## TIPRL TIP41-like protein in Sus scrofa

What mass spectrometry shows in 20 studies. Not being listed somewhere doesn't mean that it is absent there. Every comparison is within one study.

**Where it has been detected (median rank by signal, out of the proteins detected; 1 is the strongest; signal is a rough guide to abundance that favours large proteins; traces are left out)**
heart left ventricle  #660 of 2400 (2 studies, 510 to 800)
left atrium  #990 of 5200 (1 study)
skeletal muscle  #780 of 3000 (1 study)
right ventricle  #1000 of 5000 (1 study)
right atrium  #1100 of 5200 (1 study)
left ventricle  #1200 of 5000 (1 study)
pancreatic ductal organoids  #1500 of 8300 (1 study)
cerebral cortex  #1200 of 4600 (1 study)
liver  #1400 of 5600 (1 study)
longissimus dorsi muscle  #1400 of 5100 (1 study)
proximal colon  #1200 of 3500 (1 study)
jejunum  #1200 of 3500 (1 study)
kidney  #1300 of 3300 (1 study)
distal colon  #1300 of 3200 (1 study)
cecum  #1400 of 3500 (1 study)
caudate nucleus  #1800 of 5100 (1 study)
peripheral blood mononuclear cells  #1500 of 2800 (1 study)
granulosa cells  #1800 of 4300 (1 study)
pituitary gland  #2400 of 6400 (1 study)
endometrium  #2200 of 5100 (1 study)
lung  #2500 of 4600 (1 study)
pancreas  #3100 of 6500 (2 studies, 2400 to 3700)
lung lower lobe  #2200 of 3200 (1 study)
lung  #3100 of 6100 (1 study)
anterior pituitary cells  #4300 of 6400 (1 study)

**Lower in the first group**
skeletal muscle (tibialis cranialis) of 3.5-month-old pigs | Duchenne muscular dystrophy model (DMD exon 52 deletion) vs wild type | 1.6× (n=3)